== F-box only protein 44 (Fbxo44) in Mus musculus [Q8BK26] ==

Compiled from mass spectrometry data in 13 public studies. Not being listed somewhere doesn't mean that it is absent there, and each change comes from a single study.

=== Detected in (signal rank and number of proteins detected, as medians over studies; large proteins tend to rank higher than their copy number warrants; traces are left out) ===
- gonadal white adipocytes [#4400 of 7600 (1 study)]
- cortical astrocytes [#4300 of 6500 (1 study)]
- brain [#4700 of 7600 (5 studies, 2600 to 6400)]
- cerebral cortex [#4600 of 6800 (1 study)]
- striatum [#4800 of 7200 (2 studies, 4300 to 5200)]
- liver [#5500 of 9000 (2 studies, 4100 to 6900)]
- thalamus [#5500 of 8800 (1 study)]
- kidney [#7400 of 11000 (1 study)]

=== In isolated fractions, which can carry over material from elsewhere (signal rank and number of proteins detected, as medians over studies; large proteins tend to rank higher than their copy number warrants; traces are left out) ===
- cerebral cortex, cytosol [#1800 of 8200 (1 study)]
- hippocampus, cytosol [#2000 of 7800 (1 study)]

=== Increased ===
- medium from Atg7 knockout adipocytes vs medium from wild type adipocytes, both on high-fat diet, in medium conditioned for 24 h by gonadal white adipose tissue adipocytes from high-fat-diet-fed mice: 2× (n=4)